## Nsmce4a Non-structural maintenance of chromosomes element 4 in Rattus norvegicus

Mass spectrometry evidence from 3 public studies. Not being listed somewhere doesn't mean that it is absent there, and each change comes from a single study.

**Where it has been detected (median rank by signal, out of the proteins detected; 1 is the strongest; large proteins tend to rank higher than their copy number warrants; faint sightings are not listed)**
- INS-1E cells | rank 3200 of 10000 (1 study)
- INS-1 cells | rank 3200 of 5000 (1 study)
- heart primordium | rank 4600 of 7200 (1 study)

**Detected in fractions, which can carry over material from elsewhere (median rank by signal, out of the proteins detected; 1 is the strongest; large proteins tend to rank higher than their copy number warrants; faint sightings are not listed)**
- INS-1E cells, nucleus | rank 720 of 9300 (1 study)
- INS-1E cells, membranes | rank 2000 of 9300 (1 study)

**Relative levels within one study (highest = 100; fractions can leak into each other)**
- fractions of INS-1E cells: nucleus 100, membranes 18, whole 9, cytoplasm 1

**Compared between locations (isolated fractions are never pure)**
- cytoplasm vs total lysate — Rattus norvegicus INS-1E cells — 13× lower (n=3)
- membrane fraction vs total lysate — Rattus norvegicus INS-1E cells — 1.5× higher (n=3)
- nucleus vs total lysate — Rattus norvegicus INS-1E cells — 10× higher (n=3)